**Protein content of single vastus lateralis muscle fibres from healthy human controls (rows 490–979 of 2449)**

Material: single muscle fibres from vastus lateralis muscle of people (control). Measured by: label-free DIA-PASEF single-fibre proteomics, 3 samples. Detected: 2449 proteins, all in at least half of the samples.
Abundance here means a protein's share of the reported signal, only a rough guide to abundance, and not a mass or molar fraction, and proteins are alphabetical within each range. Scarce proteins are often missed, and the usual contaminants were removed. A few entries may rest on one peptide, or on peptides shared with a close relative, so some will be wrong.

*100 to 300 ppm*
- Alpha-2-macroglobulin (A2M)
- Acyl-coenzyme A thioesterase 2, mitochondrial (ACOT2)
- Low molecular weight phosphotyrosine protein phosphatase (ACP1)
- Acetyl-coenzyme A synthetase 2-like, mitochondrial (ACSS1)
- Alpha-centractin (ACTR1A)
- Aminoacylase-1 (ACY1)
- Mitochondrial inner membrane m-AAA protease component AFG3L2 (AFG3L2)
- Adenosylhomocysteinase (AHCY)
- Aldo-keto reductase family 1 member A1 (AKR1A1)
- Delta-aminolevulinic acid dehydratase (ALAD)
- Annexin A1 (ANXA1)
- Annexin A11 (ANXA11)
- Annexin A3 (ANXA3)
- Apolipoprotein A-II (APOA2)
- Apolipoprotein A-IV (APOA4)
- Apolipoprotein B-100 (APOB)
- MICOS complex subunit MIC26 (APOO)
- Adenine phosphoribosyltransferase (APRT)
- ADP-ribosylation factor 1 (ARF1)
- Acid ceramidase (ASAH1)
- Bifunctional purine biosynthesis protein ATIC (ATIC)
- Copper transport protein ATOX1 (ATOX1)
- ATP synthase F(1) complex subunit delta, mitochondrial (ATP5F1D)
- Zinc-alpha-2-glycoprotein (AZGP1)
- Biliverdin reductase A (BLVRA)
- BOLA2B
- Calcium-binding protein 39 (CAB39)
- Calcium/calmodulin-dependent protein kinase type II subunit alpha (CAMK2A)
- Calcium/calmodulin-dependent protein kinase type II subunit delta (CAMK2D)
- Calcium/calmodulin-dependent protein kinase type II subunit gamma (CAMK2G)
- Adenylyl cyclase-associated protein 1 (CAP1)
- Calpain-1 catalytic subunit (CAPN1)
- Caveolin-1 (CAV1)
- Caveolae-associated protein 2 (CAVIN2)
- Carbonyl reductase [NADPH] 1 (CBR1)
- T-complex protein 1 subunit gamma (CCT3)
- T-complex protein 1 subunit epsilon (CCT5)
- T-complex protein 1 subunit zeta (CCT6A)
- Cyclin-dependent kinase 5 (CDK5)
- CAP-Gly domain-containing linker protein 1 (CLIP1)
- Collagen alpha-2(VI) chain (COL6A2)
- Ubiquinone biosynthesis protein COQ9, mitochondrial (COQ9)
- Cytochrome c oxidase subunit 6C (COX6C)
- Cytochrome c oxidase subunit 7C, mitochondrial (COX7C)
- Ceruloplasmin (CP)
- Carnitine O-palmitoyltransferase 2, mitochondrial (CPT2)
- Crk-like protein (CRKL)
- Ketimine reductase mu-crystallin (CRYM)
- Cullin-5 (CUL5)
- NADH-cytochrome b5 reductase 3 (CYB5R3)
- Lipoamide acyltransferase component of branched-chain alpha-keto acid dehydrogenase complex, mitochondrial (DBT)
- Dynactin subunit 2 (DCTN2)
- L-xylulose reductase (DCXR)
- DNA damage-binding protein 1 (DDB1)
- D-dopachrome decarboxylase (DDT)
- Dehydrogenase/reductase SDR family member 7 (DHRS7)
- Dihydrolipoyllysine-residue succinyltransferase component of 2-oxoglutarate dehydrogenase complex, mitochondrial (DLST)
- ATP synthase subunit s, mitochondrial (DMAC2L)
- Dystrobrevin alpha (DTNA)
- Dynein light chain roadblock-type 1 (DYNLRB1)
- Elongation factor 1-delta (EEF1D)
- EH domain-containing protein 2 (EHD2)
- Eukaryotic translation initiation factor 2 subunit 3 (EIF2S3)
- Eukaryotic translation initiation factor 3 subunit J (EIF3J)
- Eukaryotic translation initiation factor 4 gamma 1 (EIF4G1)
- Eukaryotic translation initiation factor 4H (EIF4H)
- Eukaryotic translation initiation factor 5 (EIF5)
- Endonuclease domain-containing 1 protein (ENDOD1)
- Alpha-endosulfine (ENSA)
- Epoxide hydrolase 1 (EPHX1)
- Bifunctional glutamate/proline--tRNA ligase (EPRS1)
- ERI1 exoribonuclease 3 (ERI3)
- Endoplasmic reticulum resident protein 44 (ERP44)
- Fibrinogen alpha chain (FGA)
- Fibrinogen beta chain (FGB)
- Fibrinogen gamma chain (FGG)
- FH1/FH2 domain-containing protein 1 (FHOD1)
- Peptidyl-prolyl cis-trans isomerase FKBP1A (FKBP1A)
- Filamin-A (FLNA)
- RNA-binding protein FXR1 (FXR1)
- Neutral alpha-glucosidase AB (GANAB)
- Gamma-glutamylcyclotransferase (GGCT)
- Guanine nucleotide-binding protein G(i) subunit alpha-2 (GNAI2)
- Glutathione peroxidase 1 (GPX1)
- Growth factor receptor-bound protein 2 (GRB2)
- Glutathione S-transferase Mu 1 (GSTM1)
- Histone H1.5 (H1-5)
- Histidine--tRNA ligase, cytoplasmic (HARS1)
- Hepatoma-derived growth factor (HDGF)
- Haloacid dehalogenase-like hydrolase domain-containing 5 (HDHD5)
- Heme-binding protein 2 (HEBP2)
- Protein-cysteine N-palmitoyltransferase HHAT-like protein (HHATL)
- HLA class I histocompatibility antigen, A alpha chain (HLA-A)
- Heterogeneous nuclear ribonucleoprotein L (HNRNPL)
- Heterogeneous nuclear ribonucleoprotein M (HNRNPM)
- Sarcoplasmic reticulum histidine-rich calcium-binding protein (HRC)
- Heat shock protein beta-3 (HSPB3)
- Isoleucine--tRNA ligase, mitochondrial (IARS2)
- Insulin-degrading enzyme (IDE)
- Isocitrate dehydrogenase [NAD] subunit beta, mitochondrial (IDH3B)
- Isocitrate dehydrogenase [NAD] subunit gamma, mitochondrial (IDH3G)
- Immunoglobulin heavy constant gamma 2 (IGHG2)
- Immunoglobulin kappa variable 3D-20 (IGKV3D-20)
- Iron-sulfur cluster assembly 2 homolog, mitochondrial (ISCA2)
- Junctophilin-2 (JPH2)
- Lysine-specific demethylase 6B (KDM6B)
- Serine beta-lactamase-like protein LACTB, mitochondrial (LACTB)
- Laminin subunit beta-2 (LAMB2)
- Laminin subunit gamma-1 (LAMC1)
- Ragulator complex protein LAMTOR1 (LAMTOR1)
- Glutathione S-transferase LANCL1 (LANCL1)
- Cytosol aminopeptidase (LAP3)
- Lamin-B2 (LMNB2)
- Leucine-rich alpha-2-glycoprotein (LRG1)
- Leucine-rich repeat-containing protein 47 (LRRC47)
- Complex III assembly factor LYRM7 (LYRM7)
- Mitogen-activated protein kinase 12 (MAPK12)
- Microtubule-associated protein RP/EB family member 1 (MAPRE1)
- Muscleblind-like protein 1 (MBNL1)
- Large ribosomal subunit protein bL19m (MRPL19)
- C-1-tetrahydrofolate synthase, cytoplasmic (MTHFD1)
- Nicotinamide phosphoribosyltransferase (NAMPT)
- ATP-dependent (S)-NAD(P)H-hydrate dehydratase (NAXD)
- NAD(P)H-hydrate epimerase (NAXE)
- NADH dehydrogenase [ubiquinone] 1 alpha subcomplex subunit 11 (NDUFA11)
- NADH dehydrogenase [ubiquinone] 1 alpha subcomplex subunit 12 (NDUFA12)
- NADH dehydrogenase [ubiquinone] 1 alpha subcomplex subunit 13 (NDUFA13)
- NADH dehydrogenase [ubiquinone] 1 alpha subcomplex subunit 9, mitochondrial (NDUFA9)
- NADH dehydrogenase [ubiquinone] iron-sulfur protein 2, mitochondrial (NDUFS2)
- Nidogen-1 (NID1)
- Nidogen-2 (NID2)
- NIF3-like protein 1 (NIF3L1)
- Nebulin-related-anchoring protein (NRAP)
- NSFL1 cofactor p47 (NSFL1C)
- Cytosolic 5'-nucleotidase 3A (NT5C3A)
- Nuclear transport factor 2 (NUTF2)
- Mimecan (OGN)
- Obg-like ATPase 1 (OLA1)
- Ubiquitin thioesterase OTUB1 (OTUB1)
- Pre-B-cell leukemia transcription factor-interacting protein 1 (PBXIP1)
- Prenylcysteine oxidase 1 (PCYOX1)
- 28 kDa heat- and acid-stable phosphoprotein (PDAP1)
- Programmed cell death 6-interacting protein (PDCD6IP)
- Protein disulfide-isomerase A3 (PDIA3)
- Profilin-2 (PFN2)
- 6-phosphogluconate dehydrogenase, decarboxylating (PGD)
- Phosphoglycerate kinase 2 (PGK2)
- Phosphoglucomutase-like protein 5 (PGM5)
- Prohibitin 1 (PHB1)
- Prohibitin-2 (PHB2)
- Phosphorylase b kinase regulatory subunit alpha, skeletal muscle isoform (PHKA1)
- Plasminogen receptor (KT) (PLGRKT)
- Perilipin-4 (PLIN4)
- Perilipin-5 (PLIN5)
- POTE ankyrin domain family member F (POTEF)
- Protein phosphatase 1 regulatory subunit 12B (PPP1R12B)
- Protein phosphatase 1 regulatory subunit 3A (PPP1R3A)
- Serine/threonine-protein phosphatase 6 regulatory subunit 3 (PPP6R3)
- Proteasome subunit alpha type-1 (PSMA1)
- Proteasome subunit alpha type-3 (PSMA3)
- Proteasome subunit alpha type-4 (PSMA4)
- Proteasome subunit alpha type-6 (PSMA6)
- 26S proteasome regulatory subunit 4 (PSMC1)
- 26S proteasome regulatory subunit 7 (PSMC2)
- 26S proteasome regulatory subunit 6A (PSMC3)
- 26S proteasome non-ATPase regulatory subunit 1 (PSMD1)
- 26S proteasome non-ATPase regulatory subunit 13 (PSMD13)
- 26S proteasome non-ATPase regulatory subunit 4 (PSMD4)
- Proteasome activator complex subunit 1 (PSME1)
- Prostaglandin E synthase 2 (PTGES2)
- Serine/threonine-protein phosphatase 2A activator (PTPA)
- Ras-related protein Rab-5B (RAB5B)
- Ras-related protein Rab-9A (RAB9A)
- Transforming protein RhoA (RHOA)
- Large ribosomal subunit protein uL16 (RPL10)
- Large ribosomal subunit protein eL27 (RPL27)
- Large ribosomal subunit protein uL4 (RPL4)
- Large ribosomal subunit protein eL6 (RPL6)
- Large ribosomal subunit protein uL10 (RPLP0)
- Small ribosomal subunit protein uS10 (RPS20)
- RNA transcription, translation and transport factor protein (RTRAF)
- RuvB-like 1 (RUVBL1)
- Protein S100-A8 (S100A8)
- Scaffold attachment factor B1 (SAFB)
- Epimerase family protein SDR39U1 (SDR39U1)
- SERPINE1 mRNA-binding protein 1 (SERBP1)
- Serpin B6 (SERPINB6)
- Plasma protease C1 inhibitor (SERPING1)
- Gamma-sarcoglycan (SGCG)
- Solute carrier family 2, facilitated glucose transporter member 1 (SLC2A1)
- Smoothelin-like protein 1 (SMTNL1)
- Smoothelin-like protein 2 (SMTNL2)
- Alpha-1-syntrophin (SNTA1)
- Beta-1-syntrophin (SNTB1)
- NHP2-like protein 1 (SNU13)
- Sorbin and SH3 domain-containing protein 1 (SORBS1)
- Sepiapterin reductase (SPR)
- Spectrin beta chain, erythrocytic (SPTB)
- Single-stranded DNA-binding protein, mitochondrial (SSBP1)
- Serine-threonine kinase receptor-associated protein (STRAP)
- Succinate--CoA ligase [GDP-forming] subunit beta, mitochondrial (SUCLG2)
- Supervillin (SVIL)
- Heterogeneous nuclear ribonucleoprotein Q (SYNCRIP)
- Synaptopodin-2 (SYNPO2)
- TATA-binding protein-associated factor 2N (TAF15)
- Transaldolase (TALDO1)
- Tubulin-specific chaperone A (TBCA)
- Tubulin-specific chaperone D (TBCD)
- T-complex protein 1 subunit alpha (TCP1)
- Tudor domain-containing protein 7 (TDRD7)
- Mitochondrial import inner membrane translocase subunit Tim8 B (TIMM8B)
- Mitochondrial import inner membrane translocase subunit Tim9 (TIMM9)
- Transketolase (TKT)
- Talin-1 (TLN1)
- Tropomodulin-4 (TMOD4)
- Tumor protein D54 (TPD52L2)
- Tripartite motif-containing protein 72 (TRIM72)
- Tubulin alpha-3C chain (TUBA3C)
- Tubulin alpha-8 chain (TUBA8)
- Thioredoxin domain-containing protein 17 (TXNDC17)
- Thioredoxin reductase 1, cytoplasmic (TXNRD1)
- UDP-N-acetylhexosamine pyrophosphorylase (UAP1)
- NEDD8-conjugating enzyme Ubc12 (UBE2M)
- Ubiquitin carboxyl-terminal hydrolase 5 (USP5)
- Vesicle-associated membrane protein 5 (VAMP5)
- Vesicle-associated membrane protein-associated protein B/C (VAPB)
- Prefoldin subunit 3 (VBP1)
- Non-selective voltage-gated ion channel VDAC3 (VDAC3)
- Vitronectin (VTN)
- Xin actin-binding repeat-containing protein 1 (XIRP1)

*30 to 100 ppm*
- Actin-binding LIM protein 2 (ABLIM2)
- Acyl-coenzyme A thioesterase 13 (ACOT13)
- Hydroxyacid-oxoacid transhydrogenase, mitochondrial (ADHFE1)
- Adenosine kinase (ADK)
- Aldehyde dehydrogenase X, mitochondrial (ALDH1B1)
- Methylmalonate-semialdehyde/malonate-semialdehyde dehydrogenase [acylating], mitochondrial (ALDH6A1)
- Alpha-aminoadipic semialdehyde dehydrogenase (ALDH7A1)
- Ankyrin repeat domain-containing protein 2 (ANKRD2)
- Amine oxidase [copper-containing] 3 (AOC3)
- AP-2 complex subunit beta (AP2B1)
- Acylamino-acid-releasing enzyme (APEH)
- Apoptosis inhibitor 5 (API5)
- Apolipoprotein C-I (APOC1)
- Coatomer subunit delta (ARCN1)
- ADP-ribosylation factor-like protein 8B (ARL8B)
- Actin-related protein 2/3 complex subunit 2 (ARPC2)
- Aspartoacylase (ASPA)
- Outer mitochondrial transmembrane helix translocase (ATAD1)
- ATPase family AAA domain-containing protein 3A (ATAD3A)
- ATP synthase F(0) complex subunit f, mitochondrial (ATP5MF)
- BAG family molecular chaperone regulator 2 (BAG2)
- Mitochondrial chaperone BCS1 (BCS1L)
- Flavin reductase (NADPH) (BLVRB)
- Ester hydrolase C11orf54 (C11orf54)
- Voltage-dependent L-type calcium channel subunit beta-1 (CACNB1)
- Voltage-dependent calcium channel gamma-1 subunit (CACNG1)
- Caldesmon (CALD1)
- Calreticulin (CALR)
- Cullin-associated NEDD8-dissociated protein 2 (CAND2)
- Calnexin (CANX)
- Calpain-2 catalytic subunit (CAPN2)
- Calpain-3 (CAPN3)
- Caprin-1 (CAPRIN1)
- Caveolae-associated protein 1 (CAVIN1)
- Coiled-coil domain-containing protein 22 (CCDC22)
- C-C chemokine receptor type 7 (CCR7)
- T-complex protein 1 subunit delta (CCT4)
- CD9 antigen (CD9)
- Hsp90 co-chaperone Cdc37 (CDC37)
- Cadherin-13 (CDH13)
- Cocaine esterase (CES2)
- Complement factor B (CFB)
- Chloride intracellular channel protein 5 (CLIC5)
- Mitochondrial disaggregase (CLPB)
- Clathrin light chain B (CLTB)
- Clusterin (CLU)
- Cardiomyopathy-associated protein 5 (CMYA5)
- Cytosolic non-specific dipeptidase (CNDP2)
- Collagen alpha-1(XV) chain (COL15A1)
- COP9 signalosome complex subunit 7a (COPS7A)
- NADPH-dependent 3-demethoxyubiquinone 3-hydroxylase, mitochondrial (COQ7)
- Cytochrome c oxidase subunit 7A2, mitochondrial (COX7A2)
- Mast cell carboxypeptidase A (CPA3)
- Cold shock domain-containing protein E1 (CSDE1)
- Dystroglycan 1 (DAG1)
- Aspartate--tRNA ligase, mitochondrial (DARS2)
- N(G),N(G)-dimethylarginine dimethylaminohydrolase 1 (DDAH1)
- Probable ATP-dependent RNA helicase DDX17 (DDX17)
- D-glutamate cyclase, mitochondrial (DGLUCY)
- Dynein axonemal heavy chain 10 (DNAH10)
- Cytoplasmic dynein 1 heavy chain 1 (DYNC1H1)
- Ethylmalonyl-CoA decarboxylase (ECHDC1)
- Proteasome adapter and scaffold protein ECM29 (ECPAS)
- Elongation factor 1-alpha 1 (EEF1A1)
- EH domain-binding protein 1-like protein 1 (EHBP1L1)
- Eukaryotic translation initiation factor 3 subunit B (EIF3B)
- Eukaryotic initiation factor 4A-I (EIF4A1)
- ELAV-like protein 1 (ELAVL1)
- Elongin-C (ELOC)
- Enolase-phosphatase E1 (ENOPH1)
- EPM2A
- Endoplasmic reticulum aminopeptidase 1 (ERAP1)
- Endoplasmic reticulum-Golgi intermediate compartment protein 1 (ERGIC1)
- Erlin-2 (ERLIN2)
- Persulfide dioxygenase ETHE1, mitochondrial (ETHE1)
- Mitochondrial fission 1 protein (FIS1)
- Peptidyl-prolyl cis-trans isomerase FKBP2 (FKBP2)
- Filamin-B (FLNB)
- FUN14 domain-containing protein 2 (FUNDC2)
- Frataxin, mitochondrial (FXN)
- FYVE and coiled-coil domain-containing protein 1 (FYCO1)
- Guanidinoacetate N-methyltransferase (GAMT)
- Vitamin D-binding protein (GC)
- Glyoxalase domain-containing protein 4 (GLOD4)
- Glutamine synthetase (GLUL)
- Glia maturation factor beta (GMFB)
- GNAS
- Guanine nucleotide-binding protein G(I)/G(S)/G(O) subunit gamma-12 (GNG12)
- Glucosamine-6-phosphate deaminase 1 (GNPDA1)
- Glutathione reductase, mitochondrial (GSR)
- Glutathione S-transferase kappa 1 (GSTK1)
- Glutathione S-transferase P (GSTP1)
- GDH/6PGL endoplasmic bifunctional protein (H6PD)
- Haloacid dehalogenase-like hydrolase domain-containing protein 2 (HDHD2)
- Adenosine 5'-monophosphoramidase HINT3 (HINT3)
- HLA class II histocompatibility antigen, DRB1 beta chain (HLA-DRB1)
- Homer protein homolog 1 (HOMER1)
- Hypoxanthine-guanine phosphoribosyltransferase (HPRT1)
- Scaffold protein ILK (ILK)
- Inositol monophosphatase 1 (IMPA1)
- Inositol monophosphatase 2 (IMPA2)
- Inosine-5'-monophosphate dehydrogenase 2 (IMPDH2)
- Importin-5 (IPO5)
- Inter-alpha-trypsin inhibitor heavy chain H2 (ITIH2)
- Sickle tail protein homolog (KIAA1217)
- Kinesin-1 heavy chain (KIF5B)
- Importin subunit beta-1 (KPNB1)
- Laminin subunit beta-1 (LAMB1)
- Leucine--tRNA ligase, cytoplasmic (LARS1)
- Vesicular integral-membrane protein VIP36 (LMAN2)
- Leiomodin-2 (LMOD2)
- Endoplasmic reticulum junction formation protein lunapark (LNPK)
- Lon protease homolog, mitochondrial (LONP1)
- Leukotriene A-4 hydrolase (LTA4H)
- Lactotransferrin (LTF)
- Core histone macro-H2A.1 (MACROH2A1)
- Dual specificity mitogen-activated protein kinase kinase 6 (MAP2K6)
- Microtubule-associated protein RP/EB family member 2 (MAPRE2)
- Enoyl-[acyl-carrier-protein] reductase, mitochondrial (MECR)
- MICOS complex subunit MIC10 (MICOS10)
- Corrinoid adenosyltransferase MMAB (MMAB)
- Methylmalonyl-CoA mutase, mitochondrial (MMUT)
- Large ribosomal subunit protein mL54 (MRPL54)
- Small ribosomal subunit protein mS33 (MRPS33)
- Moesin (MSN)
- Musculoskeletal embryonic nuclear protein 1 (MUSTN1)
- Myosin-binding protein H (MYBPH)
- Myosin-6 (MYH6)
- Myosin-8 (MYH8)
- Myosin light chain 4 (MYL4)
- Myosin light polypeptide 6 (MYL6)
- MYO18A
- Unconventional myosin-XVIIIb (MYO18B)
- NACA
- N-acetyl-D-glucosamine kinase (NAGK)
- Nucleosome assembly protein 1-like 4 (NAP1L4)
- Acyl carrier protein, mitochondrial (NDUFAB1)
- NADH dehydrogenase [ubiquinone] 1 beta subcomplex subunit 11, mitochondrial (NDUFB11)
- NADH dehydrogenase [ubiquinone] 1 beta subcomplex subunit 4 (NDUFB4)
- NADH dehydrogenase [ubiquinone] 1 beta subcomplex subunit 5, mitochondrial (NDUFB5)
- NADH dehydrogenase [ubiquinone] 1 beta subcomplex subunit 6 (NDUFB6)
- NADH dehydrogenase [ubiquinone] 1 beta subcomplex subunit 7 (NDUFB7)
- Nestin (NES)
- Protein NipSnap homolog 3B (NIPSNAP3B)
- Deaminated glutathione amidase (NIT1)
- Neurolysin, mitochondrial (NLN)
- Nucleoside diphosphate kinase A (NME1)
- Nucleolar protein 3 (NOL3)
- Nitric oxide synthase-interacting protein (NOSIP)
- Cytosolic Fe-S cluster assembly factor NUBP1 (NUBP1)
- Dynamin-like GTPase OPA1, mitochondrial (OPA1)
- Optineurin (OPTN)
- Alpha-1-acid glycoprotein 2 (ORM2)
- Protein kinase C and casein kinase substrate in neurons protein 3 (PACSIN3)
- Palladin (PALLD)
- Pterin-4-alpha-carbinolamine dehydratase (PCBD1)
- Ethanolamine-phosphate cytidylyltransferase (PCYT2)
- Programmed cell death protein 5 (PDCD5)
- Protein disulfide-isomerase A6 (PDIA6)
- Prefoldin subunit 1 (PFDN1)
- Prefoldin subunit 6 (PFDN6)
- PH-interacting protein (PHIP)
- 1-phosphatidylinositol 4,5-bisphosphate phosphodiesterase delta-4 (PLCD4)
- Perilipin-2 (PLIN2)
- Platelet basic protein (PPBP)
- Peptidyl-prolyl cis-trans isomerase B (PPIB)
- Serine/threonine-protein phosphatase PP1-beta catalytic subunit (PPP1CB)
- Serine/threonine-protein phosphatase 2A catalytic subunit beta isoform (PPP2CB)
- Serine/threonine-protein phosphatase 2A 56 kDa regulatory subunit delta isoform (PPP2R5D)
- Calcineurin subunit B type 1 (PPP3R1)
- Prolyl endopeptidase (PREP)
- 5'-AMP-activated protein kinase catalytic subunit alpha-2 (PRKAA2)
- 5'-AMP-activated protein kinase subunit beta-2 (PRKAB2)
- Peroxiredoxin-like 2A (PRXL2A)
- Proteasome subunit alpha type-7 (PSMA7)
- Proteasome subunit beta type-6 (PSMB6)
- 26S proteasome regulatory subunit 8 (PSMC5)
- 26S proteasome regulatory subunit 10B (PSMC6)
- 26S proteasome non-ATPase regulatory subunit 11 (PSMD11)
- 26S proteasome non-ATPase regulatory subunit 2 (PSMD2)
- 26S proteasome non-ATPase regulatory subunit 3 (PSMD3)
- 26S proteasome non-ATPase regulatory subunit 8 (PSMD8)
- 26S proteasome non-ATPase regulatory subunit 9 (PSMD9)
- Parathymosin (PTMS)
- Putative peptidyl-tRNA hydrolase PTRHD1 (PTRHD1)
- KH domain-containing RNA-binding protein QKI (QKI)
- Histone-binding protein RBBP7 (RBBP7)
- Retinol-binding protein 1 (RBP1)
- Reticulocalbin-1 (RCN1)
- Retinol dehydrogenase 13 (RDH13)
- Radixin (RDX)
- Reticulophagy regulator 1 (RETREG1)
- Replication protein A 14 kDa subunit (RPA3)
- Large ribosomal subunit protein uL1 (RPL10A)
- Large ribosomal subunit protein eL18 (RPL18)
- Ribosomal protein uL24-like (RPL26L1)
- Large ribosomal subunit protein uL30 (RPL7)
- Small ribosomal subunit protein uS8 (RPS15A)
- Small ribosomal subunit protein eS21 (RPS21)
- Small ribosomal subunit protein eS28 (RPS28)
- Small ribosomal subunit protein eS1 (RPS3A)
- Ribosomal protein S6 kinase alpha-3 (RPS6KA3)
- Small ribosomal subunit protein uS4 (RPS9)
- NAD(P)H oxidoreductase RTN4IP1, mitochondrial (RTN4IP1)
- RuvB-like 2 (RUVBL2)
- Protein S100-A10 (S100A10)
- Protein S100-A11 (S100A11)
- Protein S100-A4 (S100A4)
- Protein S100-A9 (S100A9)
- Deoxynucleoside triphosphate triphosphohydrolase SAMHD1 (SAMHD1)
- Spliceosome associated factor 3, U4/U6 recycling protein (SART3)
- Sec1 family domain-containing protein 1 (SCFD1)
- Sodium channel protein type 4 subunit alpha (SCN4A)
- Protein transport protein Sec31A (SEC31A)
- Pigment epithelium-derived factor (SERPINF1)
- Protein SET (SET)
- Histone-lysine N-methyltransferase SETD7 (SETD7)
- Alpha-sarcoglycan (SGCA)
- Beta-sarcoglycan (SGCB)
- Small glutamine-rich tetratricopeptide repeat-containing protein alpha (SGTA)
- Endophilin-A2 (SH3GL1)
- Superkiller complex protein 2 (SKIC2)
- Band 3 anion transport protein (SLC4A1)
- Beta-2-syntrophin (SNTB2)
- Sorting nexin-3 (SNX3)
- Spectrin alpha chain, erythrocytic 1 (SPTA1)
- Spectrin beta chain, non-erythrocytic 1 (SPTBN1)
- Sorcin (SRI)
- Stromal interaction molecule 1 (STIM1)
- Stathmin (STMN1)
- E3 ubiquitin-protein ligase CHIP (STUB1)
- Syncoilin (SYNC)
- Transgelin (TAGLN)
- TBC1 domain family member 17 (TBC1D17)
- Transferrin receptor protein 1 (TFRC)
- Protein THEM6 (THEM6)
- Mitochondrial import inner membrane translocase subunit TIM44 (TIMM44)
- Mitochondrial import inner membrane translocase subunit Tim8 A (TIMM8A)
- Transmembrane protein 143 (TMEM143)
- Tropomodulin-1 (TMOD1)
- Thioredoxin-related transmembrane protein 1 (TMX1)
- Tensin-1 (TNS1)
- Mitochondrial import receptor subunit TOM70 (TOMM70)
- Tripeptidyl-peptidase 2 (TPP2)
- Tubulin polymerization-promoting protein family member 3 (TPPP3)
- Heat shock protein 75 kDa, mitochondrial (TRAP1)
- Thiosulfate sulfurtransferase (TST)
- Tubulin alpha-1B chain (TUBA1B)
- Tubulin beta-3 chain (TUBB3)
- Ubiquitin-associated protein 2-like (UBAP2L)
- Ubiquitin-protein ligase E3A (UBE3A)
- Ubiquinol-cytochrome c reductase complex assembly factor 2 (UQCC2)
- General vesicular transport factor p115 (USO1)
- Vesicle-associated membrane protein-associated protein A (VAPA)
- Vacuolar protein-sorting-associated protein 25 (VPS25)
- Tryptophan--tRNA ligase, cytoplasmic (WARS1)
- Methylosome protein WDR77 (WDR77)
- X-ray repair cross-complementing protein 5 (XRCC5)
- Y-box-binding protein 3 (YBX3)
- 14-3-3 protein zeta/delta (YWHAZ)